TMEM158 Transmembrane protein 158, Homo sapiens [Q8WZ71]

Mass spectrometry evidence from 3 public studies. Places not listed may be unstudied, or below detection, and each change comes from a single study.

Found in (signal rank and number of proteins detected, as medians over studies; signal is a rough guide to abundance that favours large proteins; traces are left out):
HT-1080 cells	#3300 of 5000 (1 study)

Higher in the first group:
NP-40-insoluble fraction of human IMR90 lung fibroblasts | replicative senescent vs proliferative, both ATP-supplemented | quantified only in Senescent ATP (n=4)
NP-40-soluble fraction of human IMR90 lung fibroblasts | replicative senescent vs proliferative | quantified only in Senescent (n=4)
NP-40-soluble fraction of human IMR90 lung fibroblasts | replicative senescent vs proliferative, both ATP-supplemented | quantified only in Senescent ATP (n=4)
human IMR90 lung fibroblasts | replicative senescence vs proliferative, both treated with 8 uM Bortezomib for 4 h | 2x (n=4)
human IMR90 lung fibroblasts | 8 uM Bortezomib (4 h) vs untreated, senescent cells | 1.8x (n=4)
human JMSU1 bladder cancer cells | erdafitinib-resistant vs parental | quantified only in resistant (n=3)